St8sia3 Alpha-N-acetylneuraminate alpha-2,8-sialyltransferase ST8SIA3, Mus musculus [Q64689]

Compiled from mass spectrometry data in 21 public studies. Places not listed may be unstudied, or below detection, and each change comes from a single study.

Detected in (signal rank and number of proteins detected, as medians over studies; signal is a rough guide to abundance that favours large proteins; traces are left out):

- dorsal root ganglion; rank 2900 of 7900 (3 studies, 1600 to 4300)
- cortex; rank 2800 of 6700 (1 study)
- primary neurons; rank 3700 of 9200 (1 study)
- forebrain excitatory neurons; rank 2600 of 4700 (1 study)
- cerebral cortex; rank 3600 of 8600 (1 study)
- hippocampal neurons; rank 3600 of 8000 (1 study)
- cortical neurons; rank 3400 of 6600 (2 studies, 3100 to 3600)
- hypothalamus; rank 3400 of 6600 (2 studies, 3300 to 3500)
- striatum; rank 4000 of 8300 (2 studies, 3100 to 4900)
- hippocampus; rank 4300 of 7600 (2 studies, 3100 to 5500)
- brain; rank 5500 of 9400 (3 studies, 5100 to 5700)
- MIN6 cells; rank 5600 of 8300 (1 study)
- thalamus; rank 5700 of 8800 (1 study)

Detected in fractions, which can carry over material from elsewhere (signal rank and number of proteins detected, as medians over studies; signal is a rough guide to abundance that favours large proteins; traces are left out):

- cerebral cortex, synaptosomes; rank 1200 of 8100 (1 study)
- hippocampus, synaptosomes; rank 1200 of 8100 (1 study)
- cerebral cortex, cytosol; rank 1700 of 8200 (1 study)
- hippocampus, cytosol; rank 2200 of 7800 (1 study)

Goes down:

- SCF (1 h) vs vehicle, in ex vivo lumbar dorsal root ganglia of adult male C57BL/6 mice: 1.4× (n=5)

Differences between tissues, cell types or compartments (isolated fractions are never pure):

- dorsal spinal cord vs dorsal root ganglia, in Mus musculus: 2.9× lower (n=6)